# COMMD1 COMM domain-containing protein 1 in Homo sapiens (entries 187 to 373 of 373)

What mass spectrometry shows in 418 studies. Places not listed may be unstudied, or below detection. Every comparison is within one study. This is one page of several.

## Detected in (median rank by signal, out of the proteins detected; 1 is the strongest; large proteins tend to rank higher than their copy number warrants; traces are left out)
* Hs 578T cells [rank 3400 of 5500 (1 study)]
* Ramos cells [rank 3700 of 6600 (1 study)]
* A2780 cells [rank 4000 of 7600 (2 studies, 3900 to 4100)]
* iPSC-derived microglia [rank 3700 of 6500 (3 studies, 1600 to 4100)]
* articular chondrocytes [rank 3900 of 7200 (1 study)]
* LP-1 cells [rank 4100 of 8100 (1 study)]
* HFFF-TERT fibroblasts (Homo sapiens with Vaccinia virus) [rank 3800 of 6900 (2 studies, 3300 to 4300)]
* glioblastoma cells [rank 3900 of 7200 (3 studies, 710 to 4900)]
* U251 cells [rank 3400 of 5400 (1 study)]
* CD4+ CAR-T cells [rank 3300 of 5100 (1 study)]
* HMy2.C1R cells [rank 4100 of 7700 (1 study)]
* GAMG cells [rank 4000 of 7400 (1 study)]
* T47D cells [rank 3500 of 5800 (2 studies, 2400 to 4700)]
* MDA-MB-231 cells [rank 3600 of 5900 (13 studies, middle half 2600 to 4400)]
* SW480 cells [rank 4100 of 7900 (5 studies, 3400 to 5300)]
* pelvis bone marrow [rank 3500 of 5500 (1 study)]
* colorectal tumor [rank 3800 of 6600 (2 studies, 1600 to 6000)]
* A549 cells [rank 4000 of 7400 (14 studies, middle half 3600 to 4400)]
* BT-474 cells [rank 3600 of 6100 (3 studies, 2500 to 5200)]
* OCI-AML3 cells [rank 3600 of 6000 (1 study)]
* JeKo-1 cells [rank 3500 of 5500 (1 study)]
* skin [rank 3400 of 5200 (1 study)]
* A431 cells [rank 4200 of 7900 (3 studies, 2500 to 5200)]
* OCI-AML5 cells [rank 3600 of 5900 (1 study)]
* colon goblet cells [rank 3900 of 6800 (1 study)]
* Kasumi-1 cells [rank 3400 of 5200 (2 studies, 2800 to 4100)]
* OVCAR-3 cells [rank 4400 of 8700 (2 studies, 2600 to 6300)]
* HFFF-TERT fibroblasts (Homo sapiens with Human betaherpesvirus 5) [rank 4200 of 7800 (1 study)]
* fibroblasts (Homo sapiens with human cytomegalovirus) [rank 3900 of 6600 (1 study)]
* PL-21 cells [rank 3600 of 5700 (1 study)]
* CD4+CCR6- T cells [rank 3400 of 5000 (1 study)]
* Huh7 cells [rank 4700 of 9800 (3 studies, 4400 to 5400)]
* NALM-6 cells [rank 4300 of 8100 (1 study)]
* prostate cancer cells [rank 4700 of 9600 (1 study)]
* cortical organoids [rank 3300 of 4800 (1 study)]
* T-ALL cells [rank 4200 of 7500 (1 study)]
* Mono-Mac-6 cells [rank 3700 of 6000 (1 study)]
* HEL92.1.7 cells [rank 3700 of 5800 (1 study)]
* AML cells [rank 3600 of 5700 (3 studies, 2400 to 3700)]
* SIG-M5 cells [rank 3700 of 5800 (1 study)]
* SK-MEL-28 cells [rank 5100 of 11000 (1 study)]
* TT cells [rank 4400 of 8100 (1 study)]
* bronchial epithelial cells (Homo sapiens with Severe acute respiratory syndrome coronavirus 2) [rank 3600 of 5400 (1 study)]
* MIA PaCa-2 cells [rank 4600 of 8600 (1 study)]
* SCaBER cells [rank 3600 of 5400 (1 study)]
* brain organoids (Homo sapiens with Oropouche virus) [rank 3600 of 5200 (1 study)]
* Ewing sarcoma cells [rank 4200 of 7300 (1 study)]
* HMC3 cells [rank 4500 of 8200 (1 study)]
* U-87 MG cells [rank 4300 of 7400 (3 studies, 1400 to 4400)]
* GSC456 glioblastoma stem cells [rank 4100 of 7000 (1 study)]
* bronchial epithelial cells [rank 3700 of 5500 (1 study)]
* bronchial epithelial cells (Homo sapiens with Severe acute respiratory syndrome-related coronavirus) [rank 3700 of 5400 (1 study)]
* luminal progenitor cells [rank 3800 of 5800 (1 study)]
* SUM159PT cells [rank 4000 of 6400 (3 studies, 3400 to 4300)]
* A549 cells (Homo sapiens with Simian adenovirus Y25 with Severe acute respiratory syndrome coronavirus 2) [rank 4000 of 6400 (1 study)]
* HFFF-TERT fibroblasts (Homo sapiens with human cytomegalovirus) [rank 3800 of 5800 (1 study)]
* MOLT-4 cells [rank 3800 of 5600 (2 studies, 3300 to 4200)]
* WM239A cells [rank 4300 of 7200 (1 study)]
* foreskin fibroblasts [rank 4300 of 7200 (1 study)]
* JJN-3 cells [rank 4700 of 8400 (1 study)]
* vertebra bone marrow [rank 3800 of 5400 (1 study)]
* EBC-1 cells [rank 4300 of 7100 (1 study)]
* DAOY cells [rank 4300 of 7000 (1 study)]
* A375R cells [rank 3900 of 5600 (1 study)]
* retinal pigment epithelium [rank 4300 of 7100 (1 study)]
* pelvis [rank 3800 of 5400 (1 study)]
* cultured breast cell line [rank 4300 of 6900 (1 study)]
* iPSC-derived astrocytes (Homo sapiens with JC polyomavirus) [rank 4500 of 7600 (1 study)]
* SH-SY5Y cells [rank 4600 of 8000 (8 studies, middle half 4300 to 5400)]
* MDA-MB-468 cells [rank 4900 of 8800 (2 studies, 4200 to 5500)]
* H1299 cells [rank 4500 of 7500 (2 studies, 4000 to 5100)]
* SK-MEL-2 cells [rank 4700 of 8000 (1 study)]
* KG-1 cells [rank 4100 of 6000 (1 study)]
* ovarian clear cell carcinoma cells [rank 4100 of 6100 (1 study)]
* neural progenitor cells [rank 4500 of 7300 (3 studies, 2500 to 4900)]
* embryonic stem cells [rank 5100 of 9300 (2 studies, 4000 to 6300)]
* induced pluripotent stem cells [rank 4800 of 8000 (6 studies, 2800 to 6000)]
* HAP1 cells [rank 4600 of 7400 (6 studies, 2400 to 5600)]
* PC-3 cells [rank 4700 of 7600 (3 studies, 4100 to 5900)]
* OVCAR-8 cells [rank 4200 of 6000 (1 study)]
* colon cancer cells [rank 4200 of 6100 (1 study)]
* iPSC-derived midbrain progenitor cells [rank 4400 of 6700 (1 study)]
* A673 cells [rank 4300 of 6300 (1 study)]
* MCF10A cells [rank 4600 of 7400 (3 studies, 4600 to 4800)]
* HEK293 cells [rank 4600 of 7200 (16 studies, middle half 4000 to 4800)]
* SW620 cells [rank 4700 of 7300 (2 studies, 4400 to 4900)]
* HepG2 cells [rank 4800 of 7800 (9 studies, middle half 4700 to 5400)]
* NCI-H929 cells [rank 5000 of 8500 (1 study)]
* COR-L24 cells [rank 5100 of 8500 (1 study)]
* LM2 cells [rank 4600 of 7100 (1 study)]
* 1321N1 cells [rank 5800 of 11000 (1 study)]
* MelJuSo cells [rank 4500 of 6700 (1 study)]
* K562 cells [rank 4600 of 7100 (5 studies, 2600 to 5300)]
* HaCaT cells (Homo sapiens with Human alphaherpesvirus 1) [rank 4500 of 6600 (1 study)]
* medulloblastoma [rank 4700 of 7200 (1 study)]
* HCT116 cells [rank 5100 of 8300 (7 studies, 1100 to 7100)]
* kidney tubulointerstitium [rank 4600 of 6800 (1 study)]
* ovarian tumor [rank 4800 of 7300 (3 studies, 4300 to 4800)]
* placenta barrier model [rank 4700 of 7000 (1 study)]
* MEG-01 cells [rank 4800 of 7300 (2 studies, 4800 to 4900)]
* T-REx-293 cells [rank 5400 of 8900 (1 study)]
* Merkel cell carcinoma xenograft tumor (Homo sapiens with Mus musculus) [rank 5900 of 11000 (1 study)]
* RKO cells [rank 4900 of 7300 (2 studies, 4800 to 4900)]
* A375 cells [rank 5100 of 8000 (4 studies, 3700 to 5600)]
* TEX cells [rank 4700 of 6800 (1 study)]
* SNU-C5 cells [rank 5200 of 8000 (1 study)]
* PSN1 cells [rank 5500 of 8900 (1 study)]
* MCF7 and T47D cells [rank 5000 of 7400 (1 study)]
* LS180 cells [rank 6100 of 11000 (1 study)]
* HaCaT cells [rank 5600 of 9000 (2 studies, 5300 to 5900)]
* gastric cancer cell lines [rank 5100 of 7500 (1 study)]
* LNCaP cells [rank 5600 of 8800 (1 study)]
* SNU-C5 cells (Homo sapiens with Escherichia coli) [rank 5700 of 9100 (1 study)]
* cultured cancer cells [rank 5400 of 8300 (1 study)]
* fibroblasts (Homo sapiens with Murine respirovirus) [rank 5100 of 7300 (1 study)]
* KYSE-270 cells [rank 5400 of 8300 (1 study)]
* OCI-Ly1 cells [rank 5400 of 7900 (1 study)]
* colon organoids [rank 5200 of 7500 (1 study)]
* iPSC-derived retinal pigment epithelium [rank 5300 of 7600 (1 study)]
* LS1034 cells [rank 5400 of 7900 (1 study)]
* head and neck squamous cell carcinoma tumor [rank 5900 of 9200 (1 study)]
* SW1463 cells [rank 5800 of 8600 (1 study)]
* lentoid bodies [rank 5800 of 8700 (1 study)]
* embryoid bodies [rank 6300 of 9500 (1 study)]

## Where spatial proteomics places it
* cytosol [SGBS adipocytes, iPSC-CMs, A549 cells]
* endoplasmic reticulum (UniProt gives nucleus and cytoplasm) [A549 cells]

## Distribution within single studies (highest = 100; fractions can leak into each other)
* pleura cancer cell lines 100, thyroid cancer cells 85, autonomic ganglia cancer cell lines 73, kidney cancer cell lines 69, down to upper aerodigestive tract cancer cell lines 38
* HCC1599 cells 100, HCC1937 cells 90, MDA-MB-231 cells 83, BT-549 cells 74, down to SUM185PE cells 47
* foreskin fibroblasts 100, embryoid bodies 70, embryonic stem cells 57
* EOL-1 cells 100, NB4 cells 94, U-937 cells 90, ML-2 cells 89, down to RS4;11 cells 20
* TALL-104 cells 100, A3 cells 100, COG-LL-356h cells 99, CCRF-SB cells 95, down to COG-LL-394h cells 44
* SNU-387 cells 100, HuH-6 cells 89, HLF cells 76, Huh7 cells 57, down to HuH-1 cells 10
* NCI-H2030 cells 100, LPS141 cells 88, Jurkat cells 75, BLM cells 66, down to K562 cells 36
* SNU-387 cells 100, Huh-6 cells 90, HLF cells 77, Huh7 cells 58, down to HuH-1 cells 11
* fractions of neural stem cells: cytosol 100, whole 78, nucleus 29

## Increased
* 6-thioguanine vs untreated, in parental cells, in human A375 melanoma cells: 2.3x (n=3, technical repeats)
* vemurafenib (24 h) vs untreated, in human A375 melanoma cells: 1.7x (n=3)
* EBV infection (7 days) vs uninfected, in primary B cells isolated from human peripheral blood and cultured: 1.4x (n=3)
* EBV infection (14 days) vs uninfected, in primary B cells isolated from human peripheral blood and cultured: 1.4x (n=3)
* EBV infection (28 days) vs uninfected, in primary B cells isolated from human peripheral blood and cultured: 1.5x (n=3)
* SARS-CoV-2 infection (24 h) vs mock, in human Calu-3 cells: 2x (n=3)
* FBL knockdown vs scrambled control, 96 h, in cultured human cells: 1.5x (n=3)
* embryoid bodies vs iPSCs, in embryoid bodies differentiated from human hi12 iPSCs vs human hi12 induced pluripotent stem cells: 1.3x (n=3)
* chronic heat stress 39 °C for 4 days vs 37 °C, Hsp90α knockout, in human HEK293T cells: 2x (n=3)
* chronic heat stress 39 °C for 4 days vs 37 °C, Hsp90β knockout, in human HEK293T cells: 1.6x (n=3)
* cysteine-free medium vs complete medium (24 h), in human HEK293T cells: 1.8x (n=4)
* HNF4A DNA-binding domain deletion vs wild type, at day 16, in immature hepatocytes (day 16 of differentiation) derived from human embryonic stem cells: 2x (n=4)
* Inflachromene (5 days) vs untreated, in proliferative early-passage human IMR90 lung fibroblasts: 1.5x (n=3)
* day 7 of neuronal induction vs undifferentiated iPSCs, in human iPSC-derived cells carrying doxycycline-inducible NGN2, cultured feeder-free: 1.5x (n=3)
* day 14 of neuronal induction vs undifferentiated iPSCs, in human iPSC-derived cells carrying doxycycline-inducible NGN2, cultured feeder-free: 1.7x (n=3)
* iPSC-derived endothelial cells (day 21) vs undifferentiated iPSCs, in human iPSC-derived endothelial cells vs human induced pluripotent stem cells: 2.5x (n=3)
* passage 0 vs day 17 of differentiation, in human induced pluripotent stem cells differentiated into keratinocytes in culture: 1.7x (n=5)
* MALAT1 knockdown vs negative control, in human LM3 hepatocellular carcinoma cells: quantified only in MALAT1 knockdown (n=3)
* IGF1 supplementation vs none, day 5 of differentiation, in primary human myotubes differentiated in culture from skeletal muscle myoblasts in serum-free medium: 1.7x (n=4)
* differentiation for 10 days vs undifferentiated, wild type, in human SH-SY5Y neuroblastoma cells: 1.5x (n=3)
* periprosthetic joint infection vs non-infectious arthroplasty failure, in sonicate fluid from arthroplasty components removed at revision surgery from people: 1.8x (n=24)
* DOT1L inhibitor plus EZH2 inhibitor vs DMSO, in human SU-DHL-6 diffuse large B cell lymphoma cells: 2x (n=4)
* 2% DMSO vs N2B27 medium without DMSO, in human naive pluripotent stem cells differentiated in 2D culture toward trophectoderm: 2.1x
* DON vs untreated, in human U937 promonocytic cells: 1.4x (n=3)
* DON plus prostratin vs untreated, in human U937 promonocytic cells: 1.4x (n=3)

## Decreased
* 22Rv1 prostate cancer cells vs benign RWPE-1 cells, both in MEM, in human 22Rv1 prostate cancer cells vs human RWPE-1 benign prostate epithelial cells: 1.9x (n=3)
* doxycycline-induced EWSR1-ERG knockdown vs untreated, in human CHLA-25 Ewing sarcoma cells with doxycycline-inducible EWSR1-ERG shRNA: 2.2x (n=3)
* Torin2 (24 h) vs DMSO, in human HMC3 microglial cells: 2x (n=3)
* iPSC 201B7 vs parental dermal fibroblasts, in human induced pluripotent stem cells 201B7 vs human dermal fibroblasts HDF1388 in culture: 4x (n=3)
* day 14 of neuronal differentiation vs undifferentiated iPSCs, in human KOLF2.1J iPSCs differentiated into neurons in culture: 1.9x (n=5)
* day 28 of neuronal differentiation vs undifferentiated iPSCs, in human KOLF2.1J iPSCs differentiated into neurons in culture: 1.9x (n=5)
* day 7 of differentiation vs day 0 iPSCs, in human Ff-I01 iPSCs differentiated into hepatocyte-like cells in 2D culture: 1.7x (n=3)
* day 13 of differentiation vs day 0 iPSCs, in human Ff-I01 iPSCs differentiated into hepatocyte-like cells in 2D culture: 1.5x (n=3)
* day 17 of differentiation vs day 0 iPSCs, in human Ff-I01 iPSCs differentiated into hepatocyte-like cells in 2D culture: 2.2x (n=2)
* basal-out suspension culture vs Matrigel culture, both in differentiation medium for 6 days, in human jejunal enteroids derived from adult stem cells: 1.6x (n=4)
* differentiation day 4 (96 h) vs proliferating myoblasts (day -1), in immortalized human KM155C25 skeletal muscle satellite cells: 1.3x (n=3)
* LNCaP prostate cancer cells vs benign RWPE-1 cells, both in MEM, in human LNCaP prostate cancer cells vs human RWPE-1 benign prostate epithelial cells: 1.8x (n=3)
* day 15 of differentiation vs day 0, wild type, in human LUHMES cells differentiated towards neurons in culture: 2.3x (n=3)
* co-culture with neural progenitor cells vs spheroids alone, in human MCF-7 breast cancer cells FACS-sorted from 3D spheroids: 1.8x (n=4)
* WEHI-092 (10 µM, 24 h) vs DMSO, in human MiaPaCa-2 pancreatic cancer cells: 2.2x (n=5)
* compound T (48 h) vs DMSO, in human PC3 cells: 1.5x (n=3)
* SW620 vs SW480 cells, in human SW620 colorectal adenocarcinoma cells vs human SW480 colorectal adenocarcinoma cells: 1.3x (n=3)
* reconditioning with whole blood vs decellularized, in tissue-engineered human veins: 1.4x (n=15)

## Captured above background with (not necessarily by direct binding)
* wild-type SNX17 C-terminal peptide pull-down vs L470G mutant peptide pull-down, in anti-streptavidin peptide pull-downs from human HEK293T cell lysate: 16x (n=3)
* lysosomal APEX2 (LAMP1) vs cytosolic APEX2 (NES), in streptavidin pull-downs of APEX2-biotinylated proteins from human HEK293T cells: 15x (n=3)

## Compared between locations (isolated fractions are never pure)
* nucleus vs cytosol, resting cells, in Homo sapiens CD4+ T cells: 4.9x lower (n=3)
* membrane/organelle fraction vs cytosol, resting cells, in Homo sapiens CD4+ T cells: 2.1x lower (n=3)
* foreskin fibroblasts vs HS980 embryonic stem cells, in Homo sapiens: 1.7x higher (n=3)
* HUVECs vs iPSCs, in Homo sapiens: 2.6x higher (n=3)
* liver sinusoidal endothelial cells vs hepatocytes, in Homo sapiens: 3.2x higher (n=3)
* nucleus vs whole cell input, in human neural stem cells: 2.5x lower (n=4)
* nucleus vs cytosol, in human neural stem cells: 3.3x lower (n=4)